Expressed protein (LOC_Os03g20860) in Oryza sativa

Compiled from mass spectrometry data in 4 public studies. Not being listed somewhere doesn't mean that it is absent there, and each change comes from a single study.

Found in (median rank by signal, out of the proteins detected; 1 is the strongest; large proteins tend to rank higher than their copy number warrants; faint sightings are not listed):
leaf (Oryza sativa with Magnaporthe oryzae): #1100 of 2300 (1 study)
anther: #960 of 1700 (1 study)
leaf: #1800 of 4500 (2 studies, 1200 to 2500)
shoot (Oryza sativa with Rhizoctonia solani): #2200 of 4300 (1 study)
shoot: #2300 of 4300 (1 study)